SAUSA300_0324 Luciferase-like domain-containing protein in Staphylococcus aureus [A0A0H2XJA0]

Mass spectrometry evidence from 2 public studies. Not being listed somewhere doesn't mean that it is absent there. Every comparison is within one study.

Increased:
* 500 µM 2,2-dipyridyl (6 h) vs untreated — Staphylococcus aureus USA300 LAC wild-type cells grown in TSB — 2.6× (n=3)

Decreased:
* growth in milk vs growth on BHI — Staphylococcus aureus JE2 (MRSA) cultures grown on agar — quantified only in BHI (n=5)
* growth in milk vs growth on bovine serum — Staphylococcus aureus JE2 (MRSA) cultures grown on agar — quantified only in Serum (n=5)